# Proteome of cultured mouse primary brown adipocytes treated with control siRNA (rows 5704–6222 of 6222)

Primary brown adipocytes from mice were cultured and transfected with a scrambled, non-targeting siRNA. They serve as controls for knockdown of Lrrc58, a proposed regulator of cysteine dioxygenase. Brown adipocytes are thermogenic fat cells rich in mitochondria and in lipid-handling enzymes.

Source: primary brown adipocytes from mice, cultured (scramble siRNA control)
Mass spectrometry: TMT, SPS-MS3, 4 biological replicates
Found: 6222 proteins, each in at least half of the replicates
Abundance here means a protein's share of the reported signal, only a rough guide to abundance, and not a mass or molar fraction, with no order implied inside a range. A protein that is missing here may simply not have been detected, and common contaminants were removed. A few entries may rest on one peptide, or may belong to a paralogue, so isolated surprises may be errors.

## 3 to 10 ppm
Abracl (Costars family protein ABRACL); Acot1 (Acyl-coenzyme A thioesterase 1); Adam15 (Disintegrin and metalloproteinase domain-containing protein 15); Adam9 (Disintegrin and metalloproteinase domain-containing protein 9); Adcy3 (Adenylate cyclase type 3); Adgre5 (Adhesion G protein-coupled receptor E5); Agap3 (Arf-GAP with GTPase, ANK repeat and PH domain-containing protein 3); Aldh1a2 (Retinal dehydrogenase 2); Amn1 (Protein AMN1 homolog); Ano8 (Anoctamin-8); Arid4a (AT-rich interactive domain-containing protein 4A); Arl15 (ADP-ribosylation factor-like protein 15); Arl6ip1 (ADP-ribosylation factor-like protein 6-interacting protein 1); Arl6ip6 (ADP-ribosylation factor-like protein 6-interacting protein 6); Aste1 (Single-strand DNA endonuclease ASTE1).
Atf6b (Cyclic AMP-dependent transcription factor ATF-6 beta); Atg101 (Autophagy-related protein 101); B3galt2 (Beta-1,3-galactosyltransferase 2); B3galt6 (Beta-1,3-galactosyltransferase 6); Bad (Bcl2-associated agonist of cell death); Bbip1 (BBSome-interacting protein 1); Bcat1 (Branched-chain-amino-acid aminotransferase, cytosolic); Bche (Cholinesterase); Bcl2l2 (Bcl-2-like protein 2); Bola2 (BolA-like protein 2); Brd1 (Bromodomain-containing protein 1); C2cd2l (Phospholipid transfer protein C2CD2L); Ca4 (Carbonic anhydrase 4); Casd1 (N-acetylneuraminate (7)9-O-acetyltransferase); Cbfb (Core-binding factor subunit beta).
Cbll1 (E3 ubiquitin-protein ligase Hakai); Ccdc110 (Coiled-coil domain-containing protein 110); Ccdc117 (Coiled-coil domain-containing protein 117); Ccdc186 (Coiled-coil domain-containing protein 186); Ccnh (Cyclin-H); Cd248 (Endosialin); Cd302 (CD302 antigen); Cdan1 (Codanin-1); Cdk2ap2 (Cyclin-dependent kinase 2-associated protein 2); Cers4 (Ceramide synthase 4); Cfb (Complement factor B); Clp1 (Polyribonucleotide 5'-hydroxyl-kinase Clp1); Cnep1r1 (Nuclear envelope phosphatase-regulatory subunit 1); Col2a1 (Collagen alpha-1(II) chain); Cox4i2 (Cytochrome c oxidase subunit 4 isoform 2, mitochondrial).
Cpt1c (Palmitoyl thioesterase CPT1C); Creg1 (Protein CREG1); Crlf1 (Cytokine receptor-like factor 1); Cryzl2 (Quinone oxidoreductase-like protein 2); Cst3 (Cystatin-C); Ctbs (Di-N-acetylchitobiase); Ctso (Cathepsin O); Cutc (Copper homeostasis protein cutC homolog); Cxxc1 (CXXC-type zinc finger protein 1); Cyld (Ubiquitin carboxyl-terminal hydrolase CYLD); Cyp1b1 (Cytochrome P450 1B1); Dapk1 (Death-associated protein kinase 1); Dapk3 (Death-associated protein kinase 3); Ddx49 (Probable ATP-dependent RNA helicase DDX49); Ddx54 (ATP-dependent RNA helicase DDX54).
Dgcr8 (Microprocessor complex subunit DGCR8); Dgke (Diacylglycerol kinase epsilon); Dhx16 (DEAH (Asp-Glu-Ala-His) box polypeptide 16); Dhx8 (ATP-dependent RNA helicase DHX8); Dip2c (Disco-interacting protein 2 homolog C); Dis3l (DIS3-like exonuclease 1); Dlg3 (Disks large homolog 3); Dnajc1 (DnaJ homolog subfamily C member 1); Dnajc30 (DnaJ homolog subfamily C member 30, mitochondrial); Dph5 (Diphthine methyl ester synthase); Dtd2 (D-aminoacyl-tRNA deacylase 2); Dync2i2 (Cytoplasmic dynein 2 intermediate chain 2); Dynlt3 (Dynein light chain Tctex-type 3); Ebf3 (Transcription factor COE3); Ebp (3-beta-hydroxysteroid-Delta(8),Delta(7)-isomerase).
Eef1akmt1 (EEF1A lysine methyltransferase 1); Eepd1 (Endonuclease/exonuclease/phosphatase family domain-containing protein 1); Efemp1 (EGF-containing fibulin-like extracellular matrix protein 1); Eif1a (Eukaryotic translation initiation factor 1A); Eif4e2 (Eukaryotic translation initiation factor 4E type 2); Elovl5 (Very long chain fatty acid elongase 5); Epc2 (Enhancer of polycomb homolog 2); Ercc4 (DNA repair endonuclease XPF); Ercc5 (DNA excision repair protein ERCC-5); Erf (ETS domain-containing transcription factor ERF); Eva1b (Protein eva-1 homolog B); Exog (Nuclease EXOG, mitochondrial); Fabp7 (Fatty acid-binding protein, brain); Fam117a (Protein FAM117A); Fam210b (Protein FAM210B, mitochondrial).
Fam234a (Protein FAM234A); Fam32a (Protein FAM32A); Fbln1 (Fibulin-1); Fbxo7 (F-box only protein 7); Fgfrl1 (Fibroblast growth factor receptor-like 1); Fig4 (Polyphosphoinositide phosphatase); Fkbp1a (Peptidyl-prolyl cis-trans isomerase FKBP1A); Fmn1 (Formin-1); Fnbp4 (Formin-binding protein 4); Frs2 (Fibroblast growth factor receptor substrate 2); Fry (Protein furry homolog); Fundc1 (FUN14 domain-containing protein 1); Fut8 (Alpha-(1,6)-fucosyltransferase); Fxn (Frataxin, mitochondrial); Fxyd1 (Phospholemman).
G6pc3 (Glucose-6-phosphatase 3); Gab1 (GRB2-associated-binding protein 1); Gdf15 (Growth/differentiation factor 15); Gdpd1 (Lysophospholipase D GDPD1); Ghdc (GH3 domain-containing protein); Gigyf1 (GRB10-interacting GYF protein 1); Glce (D-glucuronyl C5-epimerase); Gm4951 (Interferon-gamma-inducible GTPase Ifgga2 protein); Gnl3l (Guanine nucleotide-binding protein-like 3-like protein); Gpalpp1 (GPALPP motifs-containing protein 1); Gpr180 (Integral membrane protein GPR180); Gpx8 (Probable glutathione peroxidase 8); Gramd4 (GRAM domain-containing protein 4); Grem2 (Gremlin-2); Grk2 (Beta-adrenergic receptor kinase 1).
Grpel2 (GrpE protein homolog 2, mitochondrial); H2bc21 (Histone H2B type 2-E); Hdac8 (Histone deacetylase 8); Helz (Probable helicase with zinc finger domain); Herpud2 (Homocysteine-responsive endoplasmic reticulum-resident ubiquitin-like domain member 2 protein); Hmgcr (3-hydroxy-3-methylglutaryl-coenzyme A reductase); Hmgcs2 (Hydroxymethylglutaryl-CoA synthase, mitochondrial); Hook2 (Protein Hook homolog 2); Hspb6 (Heat shock protein beta-6); Icmt (Protein-S-isoprenylcysteine O-methyltransferase); Ifi27 (Interferon, alpha-inducible protein 27); Ifitm2 (Interferon-induced transmembrane protein 2); Ing4 (Inhibitor of growth protein 4); Inpp1 (Inositol polyphosphate 1-phosphatase); Inpp5b (Type II inositol 1,4,5-trisphosphate 5-phosphatase).
Inpp5f (Phosphatidylinositide phosphatase SAC2); Iqsec1 (IQ motif and SEC7 domain-containing protein 1); Irf7 (Interferon regulatory factor 7); Isyna1 (Inositol-3-phosphate synthase 1); Itgad (Integrin alpha-D); Itm2a (Integral membrane protein 2A); Jagn1 (Protein jagunal homolog 1); Jak3 (Tyrosine-protein kinase JAK3); Jmjd6 (Bifunctional arginine demethylase and lysyl-hydroxylase JMJD6); Jmy (Junction-mediating and -regulatory protein); Kank1 (KN motif and ankyrin repeat domains 1); Katna1 (Katanin p60 ATPase-containing subunit A1); Kdm4b (Lysine-specific demethylase 4B); Khdc4 (KH homology domain-containing protein 4); Kidins220 (Kinase D-interacting substrate 220).
Klf13 (Krueppel-like factor 13); Lamtor5 (Ragulator complex protein LAMTOR5); Lancl2 (LanC-like protein 2); Ldlrap1 (Low density lipoprotein receptor adapter protein 1); Lgals8 (Galectin-8); Lgals9 (Galectin-9); Lmbrd1 (Lysosomal cobalamin transport escort protein LMBD1); Lmcd1 (LIM and cysteine-rich domains protein 1); Lrch1 (Leucine-rich repeat and calponin homology domain-containing protein 1); Lrch4 (Leucine-rich repeat and calponin homology domain-containing protein 4); Lrrc14 (Leucine-rich repeat-containing protein 14); Lrrc17 (Leucine-rich repeat-containing protein 17); Lrrk1 (Leucine-rich repeat serine/threonine-protein kinase 1); Ly6e (Lymphocyte antigen 6E); Mad2l1bp (MAD2L1-binding protein).
Map3k6 (Mitogen-activated protein kinase kinase kinase 6); Mapk8 (Mitogen-activated protein kinase 8); Marf1 (Meiosis regulator and mRNA stability factor 1); Mcts2 (Malignant T-cell-amplified sequence 2); Med17 (Mediator of RNA polymerase II transcription subunit 17); Med30 (Mediator of RNA polymerase II transcription subunit 30); Megf9 (Multiple epidermal growth factor-like domains protein 9); Mettl22 (Methyltransferase-like protein 22); Mfap3 (Microfibril-associated glycoprotein 3); Mfsd1 (Lysosomal dipeptide transporter MFSD1); Mfsd10 (Major facilitator superfamily domain-containing protein 10); Mfsd14b (Hippocampus abundant transcript-like protein 1); Mgarp (Protein MGARP); Minpp1 (Multiple inositol polyphosphate phosphatase 1); Mlf2 (Myeloid leukemia factor 2).
Mlh1 (DNA mismatch repair protein Mlh1); Mon1a (Vacuolar fusion protein MON1 homolog A); Mon1b (Vacuolar fusion protein MON1 homolog B); Morc2a (ATPase MORC2A); Mpdu1 (Mannose-P-dolichol utilization defect 1 protein); mt-Co3 (Cytochrome c oxidase subunit 3); Mtatp6 (ATP synthase F(0) complex subunit a); Mthfd2l (Bifunctional methylenetetrahydrofolate dehydrogenase/cyclohydrolase 2, mitochondrial); Mtmr10 (Myotubularin-related protein 10); Mustn1 (Musculoskeletal embryonic nuclear protein 1); Myl9 (Myosin regulatory light polypeptide 9); Myo18a (Unconventional myosin-XVIIIa); Myo1e (Unconventional myosin-Ie); Nagpa (N-acetylglucosamine-1-phosphodiester alpha-N-acetylglucosaminidase); Nckipsd (NCK-interacting protein with SH3 domain).
Ndufa1 (NADH dehydrogenase [ubiquinone] 1 alpha subcomplex subunit 1); Nemp1 (Nuclear envelope integral membrane protein 1); Nexn (Nexilin); Nfix (Nuclear factor 1 X-type); Nfkbia (NF-kappa-B inhibitor alpha); Ngdn (Neuroguidin); Ninj1 (Ninjurin-1); Nipa2 (Magnesium transporter NIPA2); Nol3 (Nucleolar protein 3); Nol7 (U3 small nucleolar RNA-associated protein NOL7); Nrp2 (Neuropilin-2); Nt5m (5'(3')-deoxyribonucleotidase, mitochondrial); Nudt18 (8-oxo-dGDP phosphatase NUDT18); Numbl (Numb-like protein); Nxn (Nucleoredoxin).
Oard1 (ADP-ribose glycohydrolase OARD1); Obsl1 (Obscurin-like protein 1); Ocrl (Inositol polyphosphate 5-phosphatase OCRL); Ogfod2 (2-oxoglutarate and iron-dependent oxygenase domain-containing protein 2); Orai1 (Calcium release-activated calcium channel protein 1); Pacc1 (Proton-activated chloride channel); Pacs1 (Phosphofurin acidic cluster sorting protein 1); Pank2 (Pantothenate kinase 2, mitochondrial); Parvb (Beta-parvin); Pcdhb14 (Protocadherin beta-14); Pdcd2l (Programmed cell death protein 2-like); Pde1b (Dual specificity calcium/calmodulin-dependent 3',5'-cyclic nucleotide phosphodiesterase 1B); Pde4dip (Myomegalin); Pdxp (Chronophin); Pdzd2 (PDZ domain-containing 2).
Pex7 (Peroxisomal targeting signal 2 receptor); Pgap1 (GPI inositol-deacylase); Phc2 (Polyhomeotic-like protein 2); Phf2 (Lysine-specific demethylase PHF2); Phlpp1 (PH domain leucine-rich repeat-containing protein phosphatase 1); Pign (GPI ethanolamine phosphate transferase 1); Pigx (GPI alpha-1,4-mannosyltransferase I, stabilizing subunit); Pik3cb (Phosphatidylinositol 4,5-bisphosphate 3-kinase catalytic subunit beta isoform); Pir (Pirin); Plaur (Urokinase plasminogen activator surface receptor); Plcd3 (1-phosphatidylinositol 4,5-bisphosphate phosphodiesterase delta-3); Plekha3 (Pleckstrin homology domain-containing family A member 3); Plekhf2 (Pleckstrin homology domain-containing family F member 2); Plekhg3 (Pleckstrin homology domain-containing family G member 3); Plekhg5 (Pleckstrin homology domain-containing family G member 5).
Plekhm1 (Pleckstrin homology domain-containing family M member 1); Plp2 (Proteolipid protein 2); Pno1 (RNA-binding protein PNO1); Pold3 (DNA polymerase delta subunit 3); Poll (DNA polymerase lambda); Polr3b (DNA-directed RNA polymerase III subunit RPC2); Polr3d (DNA-directed RNA polymerase III subunit RPC4); Ppt1 (Palmitoyl-protein thioesterase 1); Ppt2 (Lysosomal thioesterase PPT2); Prss23 (Serine protease 23); Psmg3 (Proteasome assembly chaperone 3); Psmg4 (Proteasome assembly chaperone 4); Ptar1 (Protein prenyltransferase alpha subunit repeat-containing 1); Pten (Phosphatidylinositol 3,4,5-trisphosphate 3-phosphatase and dual-specificity protein phosphatase PTEN); Ptpn21 (Tyrosine-protein phosphatase non-receptor type 21).
Ptpn4 (Tyrosine-protein phosphatase non-receptor type 4); Ptpra (Receptor-type tyrosine-protein phosphatase alpha); Ptprd (Receptor-type tyrosine-protein phosphatase delta); Pus7l (Pseudouridylate synthase PUS7L); Pwwp2b (PWWP domain-containing protein 2B); Pygo2 (Pygopus 2); Pyurf (Protein preY, mitochondrial); Q3U6N9 (UPF0488 protein C8orf33 homolog); Q5EBG8 (Uncharacterized protein C1orf50 homolog); Q8K039 (Uncharacterized protein KIAA1143 homolog); Q922M7 (Ashwin); Q9CRW3 (UPF0538 protein C2orf76 homolog); R3hdm4 (R3H domain-containing protein 4); Rab33b (Ras-related protein Rab-33B); Rabac1 (Prenylated Rab acceptor protein 1).
Rabgap1l (Rab GTPase-activating protein 1-like); Rabggtb (Geranylgeranyl transferase type-2 subunit beta); Rabl2 (Rab-like protein 2A); Rabl3 (Rab-like protein 3); Rasl12 (Ras-like protein family member 12); Rb1 (Retinoblastoma-associated protein); Rbis (Ribosomal biogenesis factor); Rbm12b1 (RNA-binding protein 12B-A); Rbm4b (RNA-binding protein 4B); Rbmxl1 (RNA binding motif protein, X-linked-like-1); Reep4 (Receptor expression-enhancing protein 4); Repin1 (DNA-binding protein REPIN1); Rex1bd (Required for excision 1-B domain-containing protein); Rhod (Rho-related GTP-binding protein RhoD); Rin1 (Ras and Rab interactor 1).
Riox1 (Ribosomal oxygenase 1); Rit1 (GTP-binding protein Rit1); Rnf121 (E3 ubiquitin ligase Rnf121); Rnf13 (E3 ubiquitin-protein ligase RNF13); Rpap2 (Putative RNA polymerase II subunit B1 CTD phosphatase Rpap2); Rps6kb2 (Ribosomal protein S6 kinase beta-2); Rps6kc1 (Ribosomal protein S6 kinase delta-1); Rsl24d1 (Probable ribosome biogenesis protein RLP24); Rtn3 (Reticulon-3); Rtp4 (Receptor-transporting protein 4); Samd4b (Protein Smaug homolog 2); Scaf8 (SR-related and CTD-associated factor 8); Scamp4 (Secretory carrier-associated membrane protein 4); Sdhaf3 (Succinate dehydrogenase assembly factor 3, mitochondrial); Sec22a (Vesicle-trafficking protein SEC22a).
Sephs2 (Selenide, water dikinase 2); Serac1 (Protein SERAC1); Serf2 (Small EDRK-rich factor 2); Serpine2 (Glia-derived nexin); Sesn2 (Sestrin-2); Sestd1 (SEC14 domain and spectrin repeat-containing protein 1); Setd6 (N-lysine methyltransferase SETD6); Sgk3 (Serine/threonine-protein kinase Sgk3); Sgtb (Small glutamine-rich tetratricopeptide repeat-containing protein beta); Siglec1 (Sialoadhesin); Sirt1 (NAD-dependent protein deacetylase sirtuin-1); Slain2 (SLAIN motif-containing protein 2); Slc12a9 (Solute carrier family 12 member 9); Slc19a2 (Thiamine transporter 1); Slc22a23 (Solute carrier family 22 member 23).
Slc25a13 (Electrogenic aspartate/glutamate antiporter SLC25A13, mitochondrial); Slc25a14 (Brain mitochondrial carrier protein 1); Slc25a32 (Solute carrier family 25 member 32); Slc26a6 (Solute carrier family 26 member 6); Slc30a1 (Proton-coupled zinc antiporter SLC30A1); Slc30a7 (Zinc transporter 7); Slc35c1 (GDP-fucose transporter 1); Slc35e1 (Solute carrier family 35 member E1); Slc37a4 (Solute carrier family 37 (glucose-6-phosphate transporter), member 4); Smarcad1 (SWI/SNF-related matrix-associated actin-dependent regulator of chromatin subfamily A containing DEAD/H box 1); Smarcd3 (SWI/SNF-related matrix-associated actin-dependent regulator of chromatin subfamily D member 3); Smg5 (Nonsense-mediated mRNA decay factor SMG5); Smim7 (Small integral membrane protein 7); Sms (Spermine synthase); Snapin (SNARE-associated protein Snapin).
Snrnp27 (U4/U6.U5 small nuclear ribonucleoprotein 27 kDa protein); Snx17 (Sorting nexin-17); Specc1l (Cytospin-A); Src (Proto-oncogene tyrosine-protein kinase Src); Stk4 (Serine/threonine-protein kinase 4); Supt4h1a (Transcription elongation factor SPT4-A); Suz12 (Polycomb protein Suz12); Syf2 (Pre-mRNA-splicing factor SYF2); Taf1 (Transcription initiation factor TFIID subunit 1); Tango2 (Transport and Golgi organization 2 homolog); Taok2 (Serine/threonine-protein kinase TAO2); Tbc1d1 (TBC1 domain family member 1); Tbc1d24 (TBC1 domain family member 24); Tbx15 (T-box transcription factor TBX15); Tecpr2 (Tectonin beta-propeller repeat-containing 2).
Tent4b (Terminal nucleotidyltransferase 4B); Thbd (Thrombomodulin); Tia1 (Cytotoxic granule associated RNA binding protein TIA1); Tle5 (TLE family member 5); Tm7sf2 (Delta(14)-sterol reductase TM7SF2); Tma7 (Translation machinery-associated protein 7); Tmbim6 (Bax inhibitor 1); Tmem115 (Transmembrane protein 115); Tmem128 (Transmembrane protein 128); Tmem182 (Transmembrane protein 182); Tmem19 (Transmembrane protein 19); Tmem201 (Transmembrane protein 201); Tmem222 (Transmembrane protein 222); Tmem234 (Transmembrane protein 234); Tmem38b (Trimeric intracellular cation channel type B).
Tmprss3 (Transmembrane protease serine 3); Tmub1 (Transmembrane and ubiquitin-like domain-containing protein 1); Tnfaip2 (Tumor necrosis factor alpha-induced protein 2); Tnfrsf1a (Tumor necrosis factor receptor superfamily member 1A); Topbp1 (DNA topoisomerase 2-binding protein 1); Tor3a (Torsin-3A); Trdmt1 (tRNA (cytosine(38)-C(5))-methyltransferase); Trex1 (Three-prime repair exonuclease 1); Trim21 (E3 ubiquitin-protein ligase TRIM21); Tsc22d1 (TSC22 domain family protein 1); Tsen2 (tRNA-splicing endonuclease subunit Sen2); Ttc33 (Tetratricopeptide repeat protein 33); Txnl4a (Thioredoxin-like protein 4A); Ubac1 (Ubiquitin-associated domain-containing protein 1); Ube2v2 (Ubiquitin-conjugating enzyme E2 variant 2).
Ubl3 (Ubiquitin-like protein 3); Uggt2 (UDP-glucose glycoprotein glucosyltransferase 2); Uimc1 (BRCA1-A complex subunit RAP80); Unc119b (Protein unc-119 homolog B); Usp33 (Ubiquitin carboxyl-terminal hydrolase 33); Usp46 (Ubiquitin carboxyl-terminal hydrolase 46); Utp25 (U3 small nucleolar RNA-associated protein 25 homolog); Uxt (Protein UXT); Virma (Protein virilizer homolog); Vma12 (Vacuolar ATPase assembly protein VMA12); Vma21 (Vacuolar ATPase assembly integral membrane protein Vma21); Vps13b (Intermembrane lipid transfer protein VPS13B); Vps37c (Vacuolar protein sorting-associated protein 37C); Vps72 (Vacuolar protein sorting-associated protein 72 homolog); Xpc (DNA repair protein complementing XP-C cells homolog).
Xxylt1 (Xyloside xylosyltransferase 1); Yipf5 (Protein YIPF5); Zbp1 (Z-DNA-binding protein 1); Zdhhc21 (Palmitoyltransferase ZDHHC21); Zer1 (Protein zer-1 homolog); Zfand3 (AN1-type zinc finger protein 3); Zfp36l1 (mRNA decay activator protein ZFP36L1); Zfp644 (Zinc finger protein 644); Zfp91 (E3 ubiquitin-protein ligase ZFP91); Zfyve27 (Protrudin); Znf106 (Zinc finger protein 106); Znf512 (Zinc finger protein 512); Znf609 (Zinc finger protein 609); Znf672 (Zinc finger protein 672); Znf768 (Zinc finger protein 768).
Znf830 (Zinc finger protein 830); Zswim8 (Zinc finger SWIM domain-containing protein 8).

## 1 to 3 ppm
Abl2 (Tyrosine-protein kinase ABL2); Ada (Adenosine deaminase); Anpep (Aminopeptidase N); Ap5b1 (AP-5 complex subunit beta-1); Ap5m1 (AP-5 complex subunit mu-1); Apaf1 (Apoptotic protease-activating factor 1); Apc (Adenomatous polyposis coli protein); Armcx2 (Armadillo repeat-containing X-linked protein 2); Atm (Serine-protein kinase ATM); Atp5mk (ATP synthase F(0) complex subunit k, mitochondrial); B4gat1 (Beta-1,4-glucuronyltransferase 1); Bcl10 (B-cell lymphoma/leukemia 10); Birc2 (Baculoviral IAP repeat-containing protein 2).
Bloc1s2 (Biogenesis of lysosome-related organelles complex 1 subunit 2); Bmper (BMP-binding endothelial regulator protein); Bmpr1a (Bone morphogenetic protein receptor type-1A); Cdadc1 (Cytidine and dCMP deaminase domain-containing protein 1); Cdkn1b (Cyclin-dependent kinase inhibitor 1B); Ciao2b (Cytosolic iron-sulfur assembly component 2B); Clock (Circadian locomoter output cycles protein kaput); Colec12 (Collectin-12); Cox17 (Cytochrome c oxidase copper chaperone); Cox18 (Cytochrome c oxidase assembly protein COX18, mitochondrial); Crebbp (Histone lysine acetyltransferase CREBBP); Crocc (Rootletin); Ctu1 (Cytoplasmic tRNA 2-thiolation protein 1).
Dmac1 (Distal membrane-arm assembly complex protein 1); Dstyk (Dual serine/threonine and tyrosine protein kinase); Dym (Dymeclin); Emilin2 (EMILIN-2); Fbxw8 (F-box/WD repeat-containing protein 8); Fcf1 (rRNA-processing protein FCF1 homolog); Fez2 (Fasciculation and elongation protein zeta-2); Gatd1 (Glutamine amidotransferase-like class 1 domain-containing protein 1); Gcat (2-amino-3-ketobutyrate coenzyme A ligase, mitochondrial); Ggact (Gamma-glutamylaminecyclotransferase); Gla (Alpha-galactosidase A); Gpr15lg (Protein GPR15LG); Grk6 (G protein-coupled receptor kinase 6).
Gtpbp2 (GTP-binding protein 2); Gys2 (Glycogen [starch] synthase, liver); Hcar2 (Hydroxycarboxylic acid receptor 2); Heatr3 (HEAT repeat-containing protein 3); Hpf1 (Histone PARylation factor 1); Ier3ip1 (Immediate early response 3-interacting protein 1); Ifngr1 (Interferon gamma receptor 1); Islr (Immunoglobulin superfamily containing leucine-rich repeat protein); Lrrc1 (Leucine-rich repeat-containing protein 1); Mbd3 (Methyl-CpG-binding domain protein 3); Med22 (Mediator of RNA polymerase II transcription subunit 22); Mkln1 (Muskelin); Mlxipl (Carbohydrate-responsive element-binding protein).
Mmp14 (Matrix metalloproteinase-14); Mrfap1 (MORF4 family-associated protein 1); Mt2 (Metallothionein-2); Mthfr (Methylenetetrahydrofolate reductase (NADPH)); Mtnd4l (NADH-ubiquinone oxidoreductase chain 4L); Ncoa4 (Nuclear receptor coactivator 4); Neurl4 (Neuralized-like protein 4); Nhsl2 (NHS-like protein 2); Nsrp1 (Nuclear speckle splicing regulatory protein 1); Nudt1 (Oxidized purine nucleoside triphosphate hydrolase); Pea15 (Astrocytic phosphoprotein PEA-15); Pex12 (Peroxisome assembly protein 12); Pgm2l1 (Glucose 1,6-bisphosphate synthase).
Phka1 (Phosphorylase b kinase regulatory subunit alpha, skeletal muscle isoform); Pja1 (E3 ubiquitin-protein ligase Praja-1); Pomgnt2 (Protein O-linked-mannose beta-1,4-N-acetylglucosaminyltransferase 2); Pomt2 (Protein O-mannosyl-transferase 2); Pop5 (Ribonuclease P/MRP protein subunit POP5); Ppcdc (Phosphopantothenoylcysteine decarboxylase); Rab43 (Ras-related protein Rab-43); Retreg2 (Reticulophagy regulator 2); Retreg3 (Reticulophagy regulator 3); Rftn2 (Raftlin-2); Rhbdf1 (Inactive rhomboid protein 1); Rlim (E3 ubiquitin-protein ligase RLIM); Rnaseh2a (Ribonuclease H2 subunit A).
Rnf139 (E3 ubiquitin-protein ligase RNF139); Rnf146 (E3 ubiquitin-protein ligase RNF146); Rnf166 (E3 ubiquitin-protein ligase RNF166); Rnf4 (E3 ubiquitin-protein ligase RNF4); Rrm2b (Ribonucleoside-diphosphate reductase subunit M2 B); Serpinf1 (Pigment epithelium-derived factor); Setd1b (Histone-lysine N-methyltransferase SETD1B); Snx30 (Sorting nexin-30); Spp2 (Secreted phosphoprotein 24); Suco (SUN domain-containing ossification factor); Szt2 (KICSTOR complex protein SZT2); Taf15 (TAF15 RNA polymerase II, TATA box binding protein (TBP)-associated factor); Tlk2 (Serine/threonine-protein kinase tousled-like 2).
Top2a (DNA topoisomerase 2-alpha); Tprg1l (Tumor protein p63-regulated gene 1-like protein); Trappc6a (Trafficking protein particle complex subunit 6A); Trim24 (Transcription intermediary factor 1-alpha); Trim3 (Tripartite motif-containing protein 3); Tsc22d4 (TSC22 domain family protein 4); Tti1 (TELO2-interacting protein 1 homolog); Tubgcp6 (Gamma-tubulin complex component 6); Ubtd2 (Ubiquitin domain-containing protein 2); Uchl1 (Ubiquitin carboxyl-terminal hydrolase isozyme L1); Ung (Uracil-DNA glycosylase); Usp18 (Ubl carboxyl-terminal hydrolase 18); Xrcc4 (DNA repair protein XRCC4).
Zkscan3 (Zinc finger protein with KRAB and SCAN domains 3); Znf622 (Cytoplasmic 60S subunit biogenesis factor ZNF622).

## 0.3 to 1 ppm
Dennd5a (DENN domain-containing protein 5A); F2r (Proteinase-activated receptor 1); Rapgef1 (Rap guanine nucleotide exchange factor (GEF) 1); Spice1 (Spindle and centriole-associated protein 1); Ube2b (Ubiquitin-conjugating enzyme E2 B); Zrsr2 (U2 small nuclear ribonucleoprotein auxiliary factor 35 kDa subunit-related protein 2).